SsRbeta, Translocon-associated protein subunit beta in Drosophila melanogaster

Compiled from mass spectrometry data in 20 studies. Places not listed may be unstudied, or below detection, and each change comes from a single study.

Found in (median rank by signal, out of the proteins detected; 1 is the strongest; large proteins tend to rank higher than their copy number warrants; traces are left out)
* prepupa | no. 310 of 6900 (1 study)
* S2R+ cells | no. 520 of 4200 (1 study)
* midgut | no. 360 of 1900 (2 studies, 290 to 440)
* male accessory gland | no. 340 of 1500 (1 study)
* flight muscle | no. 580 of 2200 (1 study)
* female reproductive tract | no. 620 of 1700 (1 study)
* whole body | no. 1100 of 4900 (2 studies, 590 to 1600)
* trachea | no. 440 of 700 (1 study)
* head | no. 1400 of 5300 (3 studies, 850 to 1400)
* testis | no. 2000 of 5700 (1 study)

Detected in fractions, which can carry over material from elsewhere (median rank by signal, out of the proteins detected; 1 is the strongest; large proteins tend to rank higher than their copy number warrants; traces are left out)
* Kc167 cells, nucleus | no. 58 of 3600 (1 study)
* embryo, nucleus | no. 150 of 3600 (1 study)
* L2-4 cells, final pellet | no. 160 of 3300 (1 study)
* L2-4 cells, membranes | no. 180 of 3900 (1 study)
* S2 cells, lipid droplets | no. 200 of 4100 (1 study)
* L2-4 cells, soluble nuclear extract | no. 210 of 3800 (1 study)
* L2-4 cells, cytoplasm | no. 550 of 3300 (1 study)
* L2-4 cells, chromatin | no. 560 of 3400 (1 study)

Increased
* P. entomophila infection (16 h) vs uninfected [dissected guts of adult female Drosophila melanogaster]: 2.1x (n=5)
* salm knockdown vs wild type [indirect flight muscles of adult Drosophila melanogaster]: 2.5x (n=2)

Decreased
* POLγ exonuclease-deficient mtDNA mutator vs tamas wild-type control [fat body of third instar Drosophila melanogaster larvae]: 1.7x (n=4)

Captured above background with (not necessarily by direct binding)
* Golgi Mgat2-TurboID vs cytosolic V5-TurboID labeling [NeutrAvidin pull-downs of biotinylated proteins from fat body of Drosophila melanogaster larvae 6 h after wing imaginal disc ablation]: 2.6x (n=3)
* ER BirA*G3-ER vs cytosolic V5-TurboID labeling [NeutrAvidin pull-downs of biotinylated proteins from fat body of Drosophila melanogaster larvae 6 h after wing imaginal disc ablation]: 2.1x (n=3)
* Golgi Mgat2-TurboID vs cytosolic V5-TurboID labeling [NeutrAvidin pull-downs of biotinylated proteins from fat body of Drosophila melanogaster larvae 0 h after wing imaginal disc ablation]: 2.6x (n=3)